Integrin alpha-X (Itgax), Mus musculus

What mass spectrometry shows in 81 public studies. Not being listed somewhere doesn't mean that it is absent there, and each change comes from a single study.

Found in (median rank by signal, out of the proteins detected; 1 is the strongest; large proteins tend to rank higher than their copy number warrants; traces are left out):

bone marrow-derived dendritic cells (Mus musculus with Murine coronavirus) [#160 of 2600 (1 study)]
alveolar macrophages [#230 of 4000 (1 study)]
MutuDC cells [#300 of 6400 (1 study)]
liver-recruited macrophages [#300 of 4600 (1 study)]
bone marrow-derived dendritic cells [#360 of 2900 (2 studies, 130 to 580)]
colon (Mus musculus with Citrobacter rodentium) [#670 of 4700 (1 study)]
spinal cord macrophages [#980 of 8400 (1 study)]
hepatocellular carcinoma tumor [#540 of 1100 (1 study)]
gonadal white adipocytes [#1400 of 7600 (1 study)]
natural killer cells [#1200 of 4600 (1 study)]
bone marrow-derived macrophages [#1100 of 3500 (5 studies, 360 to 4200)]
lung tumor [#1800 of 5500 (1 study)]
cultured microglia [#2200 of 7000 (1 study)]
spleen [#2200 of 7000 (10 studies, middle half 1600 to 2900)]
jejunum [#2400 of 7600 (2 studies, 1500 to 3300)]
BV-2 cells [#1500 of 2500 (3 studies, 1300 to 1500)]
visceral adipose tissue [#3000 of 8700 (1 study)]
epididymal white adipose tissue [#2500 of 5300 (2 studies, 2100 to 2800)]
RAW264.7 cells [#2400 of 4500 (2 studies, 440 to 4300)]
cortical GFP-negative cells [#2100 of 3200 (1 study)]
ileum [#2900 of 6100 (1 study)]
lung neutrophils [#2300 of 3800 (1 study)]
fetal liver HSPCs [#2300 of 3800 (1 study)]
splenic red pulp macrophages [#3100 of 6400 (1 study)]
blood myeloid cells [#3000 of 6000 (1 study)]
thymus [#3500 of 7900 (2 studies, 2600 to 4300)]
preosteoclasts [#3000 of 5600 (1 study)]
lung [#3300 of 6600 (11 studies, middle half 2700 to 4100)]
immortalized bone marrow-derived macrophages [#3200 of 5700 (2 studies, 3000 to 3500)]
microglia [#3600 of 6800 (2 studies, 3200 to 4000)]
intestine [#4000 of 8000 (1 study)]
colon [#4600 of 8700 (2 studies, 2200 to 6900)]
hippocampus [#4300 of 6800 (1 study)]
small intestine [#4400 of 6900 (1 study)]
subcutaneous adipose tissue [#5300 of 8700 (1 study)]
cortex [#4600 of 6700 (1 study)]

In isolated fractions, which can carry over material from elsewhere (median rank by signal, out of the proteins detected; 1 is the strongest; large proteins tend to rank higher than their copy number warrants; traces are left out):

splenic dendritic cells, plasma membrane [#19 of 1400 (1 study)]
spleen, integral membranes [#130 of 2200 (1 study)]
M1 myeloid leukemia cells, cell surface [#110 of 800 (1 study)]
splenic dendritic cells, intracellular compartment [#160 of 1500 (1 study)]
bone marrow-derived dendritic cells, phagosomes [#260 of 2300 (1 study)]
lung, extracellular vesicles [#300 of 2600 (1 study)]
bone marrow-derived macrophages, phagosomes [#320 of 2100 (1 study)]
lung, integral membranes [#470 of 2200 (1 study)]
bone marrow, membranes [#1300 of 8500 (1 study)]

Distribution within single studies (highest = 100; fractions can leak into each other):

lung 100, spleen 6, thymus 3
BV-2 cells 100, cultured microglia 58, microglia 1
spleen 100, small intestine 79, lung 71, bone marrow 29

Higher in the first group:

splenic follicular B cells from mice, sorted and activated in culture with anti-IgM and IL-4 for 24 h; Myc knockout vs control: 2.6-fold (n=3)
cytoplasmic fraction of bone marrow cells from INR leukemic mice co-cultured with bone marrow endothelial cells; Compound 27 Elovl1 inhibitor (5 days) vs vehicle: 4.8-fold (n=3)
membrane fraction of bone marrow cells from INR leukemic mice co-cultured with bone marrow endothelial cells; Compound 27 Elovl1 inhibitor (7 days) vs vehicle: 2-fold (n=3)
distal colon of mice; treated vs untreated: 2.2-fold (n=8)
epididymal visceral white adipose tissue of mice; 8 weeks high-fat diet vs 8 weeks regular chow: quantified only in HFD 8 wk (n=5)
epididymal visceral white adipose tissue of mice; 4 weeks high-fat diet then 4 weeks chow vs 8 weeks regular chow: quantified only in HFD then chow (n=5)
medium conditioned for 24 h by gonadal white adipose tissue adipocytes from high-fat-diet-fed mice; medium from Atg7 knockout adipocytes vs medium from wild type adipocytes, both on high-fat diet: 1.9-fold (n=4)
kidney of mice with hepatocyte-specific Uox deletion and control mice; liver-specific Uox knockout vs control: 1.8-fold (n=6)
leukemia stem cell-enriched GFP+Kit+ bone marrow cells from mice transplanted with LSK cells transduced with an oncogene; AML1-ETO-driven vs MLL-AF9-driven leukemia: quantified only in AML1-ETO (n=4)
liver of mice; CDAHFD vs regular chow: 3.8-fold (n=6)
liver of male C57BL/6 mice; CCl4 vs olive oil control: 1.6-fold (n=3)
liver of mice; advanced NASH (fibrotic) vs normal: quantified only in NASH liver (n=8)
distant normal liver tissue of mice with hepatocellular carcinoma; HCC recurrence vs no recurrence: 2.2-fold (n=7)
liver of mice; high-fat diet vs normal chow diet: 2.1-fold (n=8)
lungs of adult mice with doxycycline-inducible Nedd4-2 deletion in lung epithelial cells and littermate controls; Nedd4-2 conditional knockout vs control, both on vehicle food: 5-fold (n=8)
lung tissue of mice; bleomycin-induced fibrosis at day 28 vs healthy day 0: 2.6-fold (n=4)
lung tissue of mice; bleomycin vs saline, in Vcan heterozygous mice: 10-fold (n=3)
CD11b-positive microglia isolated from cerebrum of mice; APP NL-G-F knock-in vs wild type, 6 months old: 29-fold (n=3)
CD11b-positive microglia isolated from cerebrum of mice; APP NL-G-F knock-in vs wild type, 12 months old: 32-fold (n=3)
acutely isolated (CD11b MACS) microglia from mice; Cln3Δex7/8 homozygous vs control, at 12 months of age: 3.4-fold (n=4)
paw skin (dermis and epidermis) of C57BL/6J mice; 14-week-old vs 4-week-old females: 2.6-fold (n=4)
preosteoclasts derived from mouse bone marrow cells cultured with M-CSF; RANKL vs no RANKL, both with M-CSF and arginine: 5.7-fold (n=4)
proximal colon of mice; treated vs untreated: 1.7-fold (n=8)
spleen of C57BL/6J mice; 4 weeks vs 1 week of age: 3.3-fold (n=10)

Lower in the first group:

membrane fraction of bone marrow cells from INR leukemic mice cultured ex vivo; methyl beta-cyclodextrin (24 h) vs vehicle: 1.6-fold (n=3)
decellularized extracellular matrix of colon from mice; DSS colitis day 10 vs healthy: 3.1-fold (n=5)
Hoxb8-immortalized myeloid progenitors from C57BL/6 mice differentiated into macrophages in culture; CCDC134 knockout vs control sgRen: 2.2-fold (n=4)
liver of male C57BL/6 mice; NPLC0393 vs no NPLC0393, both with CCl4: 1.3-fold (n=3)
liver of female Lal-/- (lysosomal acid lipase-deficient) mice; lanifibranor (30 mg/kg, 21 days) vs vehicle: 1.8-fold (n=4)
lungs of adult mice with doxycycline-inducible Nedd4-2 deletion in lung epithelial cells and littermate controls; pirfenidone vs vehicle in Nedd4-2 conditional knockout mice: 3.6-fold (n=8)
cell-surface proteins captured from mouse M1 myeloid leukemia cells; MARCH1 overexpression vs control vector: 2.4-fold (n=5)
extracellular vesicles from mouse macrophage cultures; Ba-EVs (periodontitis model) vs control EVs: 1.3-fold (n=3)
macrophages differentiated in culture from mouse Hoxb8 progenitors with M-CSF; LPS (100 ng/ml, 24 h) vs untrained: 1.7-fold (n=4)
macrophages differentiated in culture from mouse Hoxb8 progenitors with M-CSF; poly(I:C) (10 µg/ml, 24 h) vs untrained: 1.9-fold (n=4)
MutuDC dendritic cell line from mouse; CpG vs mock: 2.7-fold (n=3)

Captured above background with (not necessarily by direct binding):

streptavidin pull-downs from mouse MuTuDC dendritic cells expressing TurboID-IRAP; biotin added vs no biotin, after yeast cell uptake: 7-fold (n=4)

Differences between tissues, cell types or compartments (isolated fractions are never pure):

Mus musculus; pDC vs cDC1: 6.3-fold lower (n=4)
Mus musculus; pDC vs cDC2: 4.3-fold lower (n=4)
Mus musculus; thymus vs spleen: 2.5-fold lower (n=3)

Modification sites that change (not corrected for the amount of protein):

S912 and/or T919 phosphorylation (Q9QXH4): mouse Ba/F3 pro-B cells expressing JAK2; EPO vs untreated, wild-type JAK2: quantified only in WT EPO (n=4)
S912 and/or T919 phosphorylation (Q9QXH4): mouse Ba/F3 pro-B cells expressing JAK2 V617F; Ybx1 shRNA knockdown vs non-targeting shRNA: 3.3-fold lower (n=4)